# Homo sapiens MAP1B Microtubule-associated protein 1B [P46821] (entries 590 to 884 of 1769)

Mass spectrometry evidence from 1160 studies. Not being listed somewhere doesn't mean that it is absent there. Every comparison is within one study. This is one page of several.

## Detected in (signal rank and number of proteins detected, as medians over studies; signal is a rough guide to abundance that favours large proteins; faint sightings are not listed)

bile duct: #3000 of 4600 (1 study)
A375R cells: #3500 of 5600 (1 study)
Burkitt lymphoma tumor: #3200 of 4900 (1 study)
OVSAHO cells: #3300 of 5000 (1 study)
MIA PaCa-2 cells: #3700 of 5800 (2 studies, 3200 to 4100)
VCaP cells: #4000 of 7100 (1 study)
prostate cancer organoids: #4200 of 7100 (1 study)
colon organoids: #4500 of 7500 (1 study)
colon cancer cells: #4100 of 6100 (1 study)
HT-29 cells: #4700 of 7500 (1 study)
H441 cells: #5300 of 7700 (2 studies, 5100 to 5500)
mammary xenograft tumor (Homo sapiens with Mus musculus): #5600 of 8300 (1 study)

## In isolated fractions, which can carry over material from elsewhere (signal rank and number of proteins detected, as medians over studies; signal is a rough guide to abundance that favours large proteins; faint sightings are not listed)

U2OS cells, mitochondria: #7 of 2100 (1 study)
hippocampus, extracellular vesicles: #5 of 870 (1 study)
hippocampus, lysis buffer extract: #12 of 4300 (1 study)
hippocampus, RIPA buffer extract: #12 of 4200 (1 study)
fibroblasts, organelles (Homo sapiens with Murine respirovirus): #16 of 6700 (1 study)
fibroblasts, organelles: #16 of 6700 (1 study)
iPSC-derived cortical neurons, insoluble fraction: #12 of 3200 (1 study)
fetal cortex cerebroids, cellular CHAPS-soluble fraction: #11 of 2700 (1 study)
cerebral cortex, synaptoneurosomes: #18 of 5400 (1 study)
NCI-H2081 cells, culture medium: #10 of 1400 (1 study)
substantia nigra pars compacta, neuromelanin granules: #11 of 1200 (1 study)
caudate nucleus, extracellular vesicles: #11 of 840 (1 study)
prefrontal cortex, extracellular vesicles: #12 of 820 (1 study)
fetal cortex cerebroids, soluble ECM fraction: #24 of 2800 (1 study)
spinal cord, synaptoneurosomes: #35 of 5500 (1 study)
angular gyrus, sarkosyl-insoluble fraction: #44 of 7500 (1 study)
fibroblasts, cytosol: #41 of 6100 (1 study)
iPSC-derived motor neurons, synaptosomes: #34 of 3300 (1 study)
fibroblasts, cytosol (Homo sapiens with Murine respirovirus): #49 of 5900 (1 study)
white matter, extracellular vesicles: #42 of 3500 (1 study)
retina, lysis buffer extract: #49 of 4400 (1 study)
SH-SY5Y cells, mitochondria: #46 of 3000 (1 study)
iPSC-derived astrocytes, culture medium: #49 of 3100 (1 study)
brain, sarkosyl-insoluble fraction: #45 of 2500 (1 study)
angular gyrus, Sarkosyl-soluble fraction: #61 of 4000 (1 study)
retina, RIPA buffer extract: #69 of 4600 (1 study)
fetal cortex cerebroids, insoluble extracellular matrix fraction: #52 of 2500 (1 study)
H522 cells, culture medium: #39 of 1300 (1 study)
brain, total lysate: #37 of 1100 (1 study)
RPE1 cells, DNA-protein cross-links: #56 of 2200 (1 study)
cerebral cortex, insoluble fraction: #43 of 1200 (1 study)
fibroblasts, nucleus: #100 of 6600 (1 study)
MDA-MB-231 cells, sheddome supernatant: #59 of 2100 (1 study)
fibroblasts, nucleus (Homo sapiens with Murine respirovirus): #110 of 6600 (1 study)
cancer-associated fibroblasts, culture medium: #92 of 4100 (1 study)
iPSC-derived astrocytes, extracellular vesicles (Homo sapiens with JC polyomavirus): #94 of 3600 (1 study)
frontal cortex, high-speed pellet: #54 of 1100 (1 study)
cerebral cortex, microvessels: #130 of 6100 (1 study)
iPSC-derived astrocytes, extracellular vesicles: #100 of 3600 (1 study)
glioblastoma cells, mitochondria-associated membranes: #150 of 7500 (1 study)
Brodmann area 39 cortex, sarkosyl-insoluble fraction: #63 of 1200 (1 study)
parietal cortex, extracellular matrix: #44 of 590 (1 study)
RPE1 cells, chromatin: #120 of 4600 (1 study)
spinal cord, insoluble fraction: #50 of 690 (1 study)
K562 cells, NP-40-soluble fraction: #150 of 5400 (1 study)
lung cancer cell lines, culture medium: #130 of 4100 (1 study)
brain white matter, myelin: #140 of 4600 (1 study)
cerebral organoids, extracellular vesicles: #74 of 1300 (1 study)
frontal cortex, aggregate-depleted supernatant: #83 of 1500 (1 study)
pancreatic stellate cells, culture medium: #98 of 2100 (1 study)
retina, extracellular vesicles: #77 of 1300 (1 study)
HBEC34-KT cells, culture medium: #84 of 1400 (1 study)
cancer-associated myofibroblasts, culture medium: #77 of 1000 (1 study)
Huh7 cells, cytoplasm: #180 of 5700 (1 study)
cerebral cortex, synaptosomes: #71 of 840 (1 study)
LN-308 cells, culture medium: #84 of 1100 (1 study)
glioblastoma cells, culture medium: #140 of 2300 (2 studies)
engineered vascular tissue, soluble extract: #260 of 8100 (1 study)
frontal cortex, extracellular matrix: #87 of 900 (1 study)
aorta, anion exchange early peak: #100 of 1200 (1 study)
U2OS cells, microtubule-enriched residue: #160 of 2800 (1 study)
prefrontal cortex, large extracellular vesicles: #100 of 1100 (1 study)
H1650 cells, culture medium: #84 of 730 (1 study)
brain, extracellular vesicles: #170 of 2400 (2 studies, 140 to 200)
subventricular zone, extracellular matrix: #92 of 700 (1 study)
pancreatic cancer stem cells, culture medium: #140 of 1400 (1 study)
HCC4018 cells, culture medium: #140 of 1500 (1 study)
dental pulp stem cells, culture medium: #180 of 2300 (1 study)
LNCaP cells, extracellular vesicles: #230 of 3800 (1 study)
MDA-MB-231 cells, culture medium: #210 of 3000 (1 study)
HD-MB03 cells, nucleus: #180 of 2200 (1 study)
HUVEC, culture medium: #220 of 3100 (1 study)
aorta, heparin cation exchange peak: #180 of 1900 (1 study)
HEK293 cells, soluble fraction: #280 of 4300 (1 study)
A549 cells, culture medium: #230 of 2900 (2 studies, 130 to 330)
spinal microtissues, culture medium: #130 of 830 (1 study)
colorectal cancer cell lines, culture medium: #280 of 4100 (1 study)
aorta, anion exchange late peak: #160 of 1200 (1 study)
vascular smooth muscle cells, extracellular matrix: #100 of 480 (1 study)
H1703 cells, culture medium: #160 of 1100 (1 study)
pancreatic cancer cells, culture medium: #180 of 1300 (1 study)
myoblasts, membranes: #270 of 3000 (1 study)
stem cells from human exfoliated deciduous teeth, culture medium: #230 of 2100 (1 study)
ASC52telo cells, extracellular vesicles: #320 of 3700 (1 study)
iPSC-derived cardiac fibroblast matrix, decellularized extracellular matrix: #400 of 5700 (1 study)
neuroblastoma xenograft, plasma membrane: #350 of 4300 (1 study)
endothelial cell-pericyte junctions, cell-cell junctions: #140 of 630 (1 study)
trophectoderm stem cells, nanovesicles: #240 of 2100 (1 study)
frontal cortex, sarkosyl-insoluble fraction: #200 of 1400 (2 studies, 18 to 390)
MDA-MB-231 cells, mitochondria: #250 of 2100 (1 study)
aorta, whole extract: #190 of 1200 (1 study)
brain tumor, extracellular matrix: #100 of 340 (1 study)
HFFF-TERT fibroblasts, cell surface: #190 of 1200 (1 study)
H2228 cells, culture medium: #200 of 1300 (1 study)
hippocampus, extracellular matrix: #120 of 500 (1 study)
bone marrow mesenchymal stem cells, culture medium: #170 of 870 (1 study)
tumoroids, culture medium: #160 of 760 (1 study)
NBL-S cells, plasma membrane: #410 of 4800 (1 study)
foreskin fibroblasts, cytoplasm: #450 of 5900 (1 study)
SW1573 cells, culture medium: #190 of 970 (1 study)
appendix, lysosome-enriched fraction: #280 of 2100 (1 study)
NGP cells, plasma membrane: #440 of 5500 (1 study)
neuroblastoma tumoroids, culture medium: #210 of 1200 (1 study)
engineered vascular tissue, ECM-enriched extract (guanidine): #550 of 7800 (1 study)
OE21 cells, culture medium: #220 of 1200 (1 study)
bone marrow mesenchymal stromal cells, culture medium: #280 of 1900 (1 study)
IMR-5 cells, plasma membrane: #430 of 4500 (1 study)
brain, extracellular matrix: #220 of 1200 (1 study)
lung fibroblasts, extracellular matrix: #190 of 850 (1 study)
HEK293 cells, chromatin: #450 of 4500 (1 study)
HEK293F cells, sucrose cushion pellet: #300 of 2000 (1 study)
RPE-1 cells, cell-derived extracellular matrix: #240 of 1200 (1 study)
PC-3 cells, extracellular vesicles: #410 of 3600 (1 study)
PC-3 cells, membranes: #470 of 4600 (1 study)
substantia nigra, neuromelanin granules: #290 of 1800 (1 study)
substantia nigra, synaptosomes: #230 of 1100 (1 study)
HEK293F cells, cytoplasm: #540 of 5700 (1 study)
brain microvessels, microvessels: #290 of 1600 (1 study)
adipose-derived mesenchymal stromal cells, culture medium: #440 of 3700 (2 studies, 160 to 710)
virions (Human betaherpesvirus 5 with Homo sapiens): #390 of 2800 (1 study)
Huh7 cells, culture medium: #280 of 1400 (1 study)
PANC-1 cells, culture medium: #350 of 2200 (2 studies, 300 to 400)
middle frontal gyrus, membranes: #320 of 1700 (1 study)
pancreatic cancer cell lines, culture medium: #500 of 4100 (1 study)
myotubes, culture medium: #410 of 2500 (1 study)
C-33 A cells, cytoplasm: #410 of 2300 (1 study)
BJ fibroblasts, protein aggregates: #330 of 1500 (1 study)
trophectoderm stem cells, extracellular vesicles: #420 of 2300 (1 study)
WI-26 fibroblasts, culture medium: #390 of 2000 (1 study)
cingulate gyrus, sarkosyl-insoluble fraction: #290 of 1100 (1 study)
induced pluripotent stem cells, culture medium: #360 of 1600 (1 study)
HEK293 cells, cytosol: #570 of 3500 (1 study)
OVCAR-8 cells, cell surface: #350 of 1300 (1 study)
NB-EBC1 cells, plasma membrane: #700 of 5000 (1 study)
AC16 cells, extracellular vesicles: #450 of 2000 (1 study)
MDA-MB-231 cells, cytosol: #650 of 4200 (1 study)
Man-13 embryonic stem cells, culture medium: #490 of 2300 (1 study)
brain microvascular endothelial cells, extracellular vesicles: #560 of 2900 (1 study)
fibroblasts, mitochondria: #520 of 2300 (1 study)
SH-SY5Y cells, plasma membrane: #750 of 4600 (1 study)
NCCIT cells, membranes: #650 of 3400 (1 study)
SK-N-BE(2)-C cells, plasma membrane: #780 of 4900 (1 study)
NLF cells, plasma membrane: #780 of 4300 (1 study)
adipocytes, mitochondria: #540 of 2000 (1 study)
SH-SY5Y cells, extracellular neuromelanin-like granules: #530 of 1900 (1 study)
MCF-12F cells, mitochondria: #560 of 2100 (1 study)
A549 cells, late endosomes (Homo sapiens with Influenza A virus): #1000 of 7200 (1 study)
fibroblasts, mitochondria-enriched membranes: #690 of 3100 (1 study)
Huh7 cells, nucleus: #820 of 4200 (1 study)
HEK293T cells, lysosomes: #690 of 2700 (1 study)
MRC-5 cells, membranes: #700 of 2800 (1 study)
A549 cells, early endosomes (Homo sapiens with Influenza A virus): #1200 of 7400 (1 study)
mesenchymal stromal cells, extracellular vesicles: #650 of 2200 (1 study)
Expi293F cells, extracellular vesicles: #750 of 2900 (1 study)
HAP1 cells, mitochondria: #740 of 2700 (1 study)
BLaER1 cells, chromatin: #1000 of 4800 (1 study)
BEAS-2B cells, nucleus: #890 of 3600 (1 study)
HEK293T cells, microsomes: #1200 of 6400 (1 study)
rhabdomyosarcoma cells, membranes: #1000 of 4500 (1 study)
Kelly cells, plasma membrane: #890 of 3400 (1 study)
SHEP21N cells, membranes: #920 of 3200 (1 study)
IMR-90 cells, soluble fraction: #1500 of 7100 (1 study)
BEAS-2B cells, cytoplasm: #1100 of 3800 (1 study)
vascular smooth muscle cells, extracellular vesicles: #1100 of 3900 (1 study)
MDA-MB-231 cells, nucleus: #1300 of 4600 (1 study)
HEK293 cells, mitochondria: #1200 of 4200 (1 study)
foreskin fibroblasts, nucleus: #1300 of 4500 (1 study)
metastatic melanoma tissue, extracellular vesicles: #1500 of 6000 (1 study)
IMR-90 cells, insoluble fraction: #1900 of 7300 (1 study)

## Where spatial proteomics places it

cytosol, including cytoskeleton: HCC827 cells, MCF7 cells, NCI-H322 cells

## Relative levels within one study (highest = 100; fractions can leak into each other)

central nervous system cancer cell lines 100, autonomic ganglia cancer cell lines 74, pleura cancer cell lines 72, kidney cancer cell lines 69, down to biliary tract cancer cell lines 5
BT-549 cells 100, HCC1187 cells 80, HCC70 cells 65, HCC1937 cells 32, down to SK-BR-3 cells 15
MDA-MB-157 cells 100, HCC1143 cells 65, BT-20 cells 31, HCC38 cells 31, down to T47D cells 12
SUM185PE cells 100, MDA-MB-231 cells 42, BT-549 cells 17, HCC1599 cells 13, down to MDA-MB-453 cells 9
cortical neurons 100, neural progenitor cells 28, induced pluripotent stem cells 5
hepatic stellate cells 100, liver sinusoidal endothelial cells 47, Kupffer cells 1
foreskin fibroblasts 100, embryoid bodies 79, induced pluripotent stem cells 40
induced pluripotent stem cells 100, HT-29 cells 9, RKO cells 5
foreskin fibroblasts 100, embryoid bodies 78, embryonic stem cells 57
foreskin fibroblasts 100, embryonic stem cells 53, embryoid bodies 42
Caki-2 cells 100, A-498 cells 83, ECRF24 cells 41, ACHN cells 41, down to Caki-1 cells 1
EBV B lymphoblastoid cells cell surface 100, RS4;11 cells cell surface 26
THP-1 cells 100, HEL92.1.7 cells 13
SK-MEL-1 cells 100, RPMI-7951 cells 58, A375 cells 41, G-361 cells 25, down to SH-4 cells 4
P30-OHKUBO cells 100, RCH-ACV cells 78, COG-LL-402h cells 71, HAL-01 cells 66, down to A3 cells 3
TT cells 100, COR-L24 cells 45, SU.86.86 cells 8, KYSE-270 cells 1
foreskin fibroblasts 100, embryonic stem cells 25, 2102Ep cells 17
subplate 100, striatum 79, cerebral cortex 73, cerebellar white matter 67, down to medial ganglionic eminence 43
HFE cells 100, NUGC cells 5, MKN cells 3
iPSC-derived endothelial cells 100, HUVEC 85, induced pluripotent stem cells 21
fractions of trophectoderm stem cells: whole 100, nanovesicles 68, extracellular vesicles 42
SK-N-AS cells 100, HEK293T cells 10, CAL-33 cells 5, Jurkat cells 4
RPE1 cells 100, U2OS cells 48, HEK293T cells 16, HCT116 cells 5
SNU-182 cells 100, HLE cells 61, PH5CH hepatocytes 34, Huh7 cells 29, down to Hep3B cells 1
LPS141 cells 100, SK-MEL-147 cells 76, K562 cells 51, BLM cells 49, down to SK-MEL-2 cells 2
cancer-associated fibroblasts culture medium 100, lung cancer cell lines culture medium 80, colorectal cancer cell lines culture medium 48, pancreatic cancer cell lines culture medium 29
SW1990 cells 100, PANC-1 cells 75, HPAC cells 6, MIA PaCa-2 cells 1, down to Panc 10.05 cells 1
GAMG cells 100, A549 cells 88, LNCaP cells 56, HEK293 cells 44, down to MCF7 cells 1
SNU-182 cells 100, HLE cells 61, PH5CH-LTm cells 45, PH5CH cells 34, down to Hep3B cells 1
astrocytes 100, GIN28 cells 39, GIN8 cells 33, GIN31 cells 22
astrocytes membranes 100, GIN8 cells membranes 69, GIN28 cells membranes 62, GIN31 cells membranes 35
pancreatic stellate cells 100, PANC-1 and stellate cell co-culture 38, PANC-1 cells 21
pancreatic stellate cells 100, PANC-1 and stellate cell co-culture 39, PANC-1 cells 25
SK-OV-3 cells 100, KURAMOCHI cells 44, ES-2 cells 24, CaOV3 cells 20, down to OVSAHO cells 4
gastric tumor stroma 100, gastric tumor tissue immune cells 18
fractions of neural stem cells: nucleus 100, whole 39, cytosol 33
K562 cells 100, NOMO-1 cells 13, MOLM-16 cells 10
MDA-MB-231 cells 100, BT-549 cells 69, MCF10A cells 1
fractions of HEK293T cells: whole 100, microsomes 58, REEP5-positive ER membrane vesicles 46
fractions of HEK293T cells: whole 100, microsomes 68, SEC61b-positive ER membrane vesicles 48
fractions of aorta: anion exchange early peak 100, anion exchange late peak 37, whole extract 28

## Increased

PeS-9 (4 µM, 48 h) vs DMSO vehicle — human 22Rv1 prostate cancer cells — quantified only in PeS-9 48 h (n=3)
22Rv1 prostate cancer cells vs benign RWPE-1 cells, both in MEM — human 22Rv1 prostate cancer cells vs human RWPE-1 benign prostate epithelial cells — 6.3× (n=3)
auranofin vs untreated control — human A375 melanoma cells — 2.9× (n=3)
vemurafenib (24 h) vs untreated — human A375 melanoma cells — 2.7× (n=3)
bleomycin (60 ug/mL, 72 h) vs DMSO control — human A549 lung adenocarcinoma cells — 1.7× (n=5)
cisplatin vs dimethylformamide vehicle — human A549 lung carcinoma cells — 1.5× (n=5)
term vs second trimester gestation — extracellular vesicles isolated from human amniotic fluid — 2.6× (n=6)
EBV infection (4 days) vs uninfected — primary B cells isolated from human peripheral blood and cultured — 2.1× (n=3)
EBV infection (7 days) vs uninfected — primary B cells isolated from human peripheral blood and cultured — 2.5× (n=3)
EBV infection (14 days) vs uninfected — primary B cells isolated from human peripheral blood and cultured — 4.6× (n=3)
EBV infection (28 days) vs uninfected — primary B cells isolated from human peripheral blood and cultured — 12× (n=3)
BT-549 triple-negative breast cancer cells vs non-tumorigenic MCF-10A cells — human BT-549 breast cancer cells vs human MCF-10A breast epithelial cells — 80× (n=9)
SARS-CoV-2 infection (24 h) vs mock — human Calu-3 cells — 1.6× (n=3)
day 43 vs day 0 of differentiation — human cerebral organoids derived from stem cells — 1.7× (n=4)
day 70 vs day 0 of differentiation — human cerebral organoids derived from stem cells — 2.3× (n=4)
day 120 vs day 0 of differentiation — human cerebral organoids derived from stem cells — 2.1× (n=4)
subarachnoid hemorrhage vs control — cerebrospinal fluid from human patients — 2.1× (n=4)
doxycycline-induced EWSR1-ERG knockdown vs untreated — human CHLA-25 Ewing sarcoma cells with doxycycline-inducible EWSR1-ERG shRNA — 1.9× (n=3)
neurons vs neural progenitor cells — cortical neurons differentiated from human induced pluripotent stem cells vs neural progenitor cells differentiated from human induced pluripotent stem cells — 3.1× (n=6)
cortical organoids (IDMA medium) vs undifferentiated iPSCs — 10-week cortical organoids differentiated from human induced pluripotent stem cells vs human induced pluripotent stem cells (UCLiOO017-A-1 line) — 23× (n=3)
cortical organoids (BrainPhys medium) vs undifferentiated iPSCs — 10-week cortical organoids differentiated from human induced pluripotent stem cells vs human induced pluripotent stem cells (UCLiOO017-A-1 line) — 5.7× (n=3)
covalent PIN1 inhibitor CL41 vs DMSO — cultured human cells — 1.3× (n=2)
14 days of differentiation (PBS) vs undifferentiated — human neural stem cells differentiated in culture for 14 days vs human neural stem cells in culture — 1.8× (n=3)
GC7 vs untreated — human DU145 prostate cancer cells — 1.8× (n=3)
embryoid bodies vs iPSCs — embryoid bodies differentiated from human hi12 iPSCs vs human hi12 induced pluripotent stem cells — 2× (n=3)
embryoid body differentiation vs undifferentiated stem cells — embryoid bodies differentiated from human H9 embryonic stem cells vs human H9 embryonic stem cells — 1.4× (n=3)
doxycycline-induced EWSR1-ERG knockdown vs untreated — human EW-3 Ewing sarcoma cells with doxycycline-inducible EWSR1-ERG shRNA — 2.7× (n=3)
doxycycline-induced EWSR1-FLI1 knockdown vs untreated — human EW-7 Ewing sarcoma cells with doxycycline-inducible EWSR1-FLI1 shRNA — 1.5× (n=3)
5 µM FRB44 vs untreated — patient-derived GNS166 glioma stem cells cultured as adherent neural stem cell cultures — 1.5× (n=4)
gefitinib-resistant HCC827/GR vs parental HCC827 — human HCC827 lung adenocarcinoma cells — 7× (n=3)
auranofin vs untreated control — human HCT116 colorectal carcinoma cells — 4.6× (n=3)
auxin-induced UPF1 depletion (24 h) vs DMSO — human HCT116 cells with auxin-inducible degron-tagged UPF1 — 1.6× (n=4)
COX6B1 knockout vs wild type — human HEK293 cells — 1.6× (n=3)
ATP5F1B knockout vs wild type — human HEK293 cells — 1.7× (n=3)
chronic heat stress 39 °C for 4 days vs 37 °C, Hsp90β knockout — human HEK293T cells — 1.5× (n=3)
DMAC1 knockout vs wild type — human HEK293T cells — 1.7× (n=3)
14 days on 3D PDMS scaffolds vs day 0 — CD34-positive hematopoietic stem cells from mobilized peripheral blood of healthy donors, expanded in vitro — 1.7× (n=4)
HNF4A DNA-binding domain deletion vs wild type, at day 9 — hepatic progenitor cells (day 9 of differentiation) derived from human embryonic stem cells — 2× (n=4)
HNF4A DNA-binding domain deletion vs wild type, at day 16 — immature hepatocytes (day 16 of differentiation) derived from human embryonic stem cells — 3.2× (n=4)
PHD2 and GSTP1 double knockout vs control — human HT29 colorectal cancer cells — 1.6× (n=3)
Ngn2-induced neurons (18 days) vs hiPSCs — human hiPSC-derived Ngn2-induced neurons vs human hiPSCs — 22× (n=2)
differentiation time point 10 vs time point 1 — human iPSC-derived NGN2-induced glutamatergic neurons — 4.4× (n=2)
day 4 vs day 0 of neuronal differentiation — H9 human embryonic stem cells differentiating into induced neurons by NGN2 induction — 1.4× (n=2)
day 6 vs day 0 of neuronal differentiation — H9 human embryonic stem cells differentiating into induced neurons by NGN2 induction — 2.9× (n=2)
day 8 vs day 0 of neuronal differentiation — H9 human embryonic stem cells differentiating into induced neurons by NGN2 induction — 1.6× (n=2)
day 10 vs day 0 of neuronal differentiation — H9 human embryonic stem cells differentiating into induced neurons by NGN2 induction — 2.5× (n=2)
day 12 vs day 0 of neuronal differentiation — H9 human embryonic stem cells differentiating into induced neurons by NGN2 induction — 4.7× (n=2)
9 days of differentiation vs undifferentiated iPSCs — human iPSC-derived NGN2-induced glial-free excitatory neurons (igNeurons) differentiated from iPSCs — 14× (n=3)
day 40 neurons vs undifferentiated iPSCs — human iPSC-derived NGN2-induced glial-free excitatory neurons (igNeurons) differentiated from iPSCs — 18× (n=3)
day 7 of neuronal induction vs undifferentiated iPSCs — human iPSC-derived cells carrying doxycycline-inducible NGN2, cultured feeder-free — 15× (n=3)
day 14 of neuronal induction vs undifferentiated iPSCs — human iPSC-derived cells carrying doxycycline-inducible NGN2, cultured feeder-free — 10× (n=3)
iPSC-derived endothelial cells (day 21) vs undifferentiated iPSCs — human iPSC-derived endothelial cells vs human induced pluripotent stem cells — 4.1× (n=3)
day 3 of neuronal differentiation vs undifferentiated iPSCs — human KOLF2.1J iPSCs differentiated into neurons in culture — 6.5× (n=5)
day 7 of neuronal differentiation vs undifferentiated iPSCs — human KOLF2.1J iPSCs differentiated into neurons in culture — 19× (n=5)
day 10 of neuronal differentiation vs undifferentiated iPSCs — human KOLF2.1J iPSCs differentiated into neurons in culture — 20× (n=5)
day 14 of neuronal differentiation vs undifferentiated iPSCs — human KOLF2.1J iPSCs differentiated into neurons in culture — 19× (n=5); this study has 2 more such comparisons
day 3 vs day 0 of doxycycline-induced NGN3 differentiation — human NGN3-inducible iPSC-derived neurons (NGN3m line) differentiated in culture — 6.7× (n=3)
day 5 vs day 0 of doxycycline-induced NGN3 differentiation — human NGN3-inducible iPSC-derived neurons (NGN3m line) differentiated in culture — 14× (n=3)
day 5 vs day 3 of doxycycline-induced NGN3 differentiation — human NGN3-inducible iPSC-derived neurons (NGN3m line) differentiated in culture — 2× (n=3)
day 4 of differentiation vs day 0 iPSCs — human Ff-I01 iPSCs differentiated into hepatocyte-like cells in 2D culture — 2× (n=2)
chronic BRAF-inhibitor resistant vs parental, both DMSO-treated — human K029A melanoma cells — 5.9× (n=3)
ATP6V1E1 knockdown vs non-targeting control — lysosomes isolated by Lyso-IP from human K562 CRISPRi cells (total lysosomal extract) — 1.9× (n=3)
day 34 vs day 22 of differentiation — kidney organoids differentiated from human induced pluripotent stem cells — 2.7× (n=3)
hepatocellular carcinoma tumor vs adjacent non-tumor tissue — liver tissue from patients with hepatocellular carcinoma — 3.3× (n=124)
apalutamide-resistant vs parental — human LNCaP prostate cancer cells grown as 3D organoids in matrix — 2.1× (n=4)
LNCaP prostate cancer cells vs benign RWPE-1 cells, both in MEM — human LNCaP prostate cancer cells vs human RWPE-1 benign prostate epithelial cells — 3.6× (n=3)
compound T (48 h) vs DMSO — human LNCaP cells — 1.8× (n=3)
day 15 of differentiation vs day 0, wild type — human LUHMES cells differentiated towards neurons in culture — 7.1× (n=3)
idiopathic pulmonary fibrosis vs control — lung tissue biopsies from adult patients — 2.3× (n=11)
TGF-β1 (10 days) vs untreated — human MCF10A cells — 4.3× (n=2)
FGF2 (24 h) vs control — human MCF-7 breast cancer cells — quantified only in FGF2 24 h (n=3)
FGF4 (24 h) vs control — human MCF-7 breast cancer cells — quantified only in FGF4 24 h (n=3)